Title: Perilla frutescens tissues: metabolites identified by LC-MS/MS spectral matching

Perilla frutescens is an aromatic herb of the mint family (Lamiaceae), grown in East Asia for its edible leaves and oil-rich seeds. Extracts from several tissues of the plant were analysed by liquid chromatography with tandem mass spectrometry to build a reference library of fragment spectra, with redundant spectra removed. Here all tissues are considered together, and compounds were named by matching their fragment spectra to public libraries.

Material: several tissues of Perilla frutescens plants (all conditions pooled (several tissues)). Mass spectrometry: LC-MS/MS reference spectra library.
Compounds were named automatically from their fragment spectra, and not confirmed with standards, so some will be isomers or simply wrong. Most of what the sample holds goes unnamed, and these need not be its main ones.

1-[2,4,6-Trihydroxy-3,5-bis(glucopyranosyl)phenyl]-3-phenyl-1-propanone
2-Isopropylmalic acid
5'-Methylthioadenosine
Adenine
Azelaic acid
Choline
Chrysin
Feruloylputrescine
Feruloyltyramine
Glutamine
Guanosine
Jasmonic acid
Loliolide
Meglutol
N-Acetylphenylalanine
N-Formylkynurenine
N-trans-Feruloyloctopamine
N6,N6,N6-Trimethyllysine
N6-Threonylcarbamoyladenosine
Nicotinamide riboside
Pantothenic acid
Phenylalanine
Phosphocholine
Pinocembrin
Riboflavin
Salvianic acid A
Sinapic acid
Syringic acid
Tartaric acid
Tryptophan
Tyrosine
Vicenin 2

Many of the named compounds come from phenylpropanoid metabolism, including salvianic acid A (danshensu, one of the two units of rosmarinic acid, a characteristic Lamiaceae phenolic), sinapic and syringic acids, and the hydroxycinnamic acid amides feruloyltyramine, feruloylputrescine and N-trans-feruloyloctopamine. Flavonoids are represented by the flavone C-glycoside vicenin 2 and by chrysin and pinocembrin, alongside the plant hormone jasmonic acid and the carotenoid breakdown product loliolide. Each name rests on a library match in a single run, so individual identifications should be treated as tentative.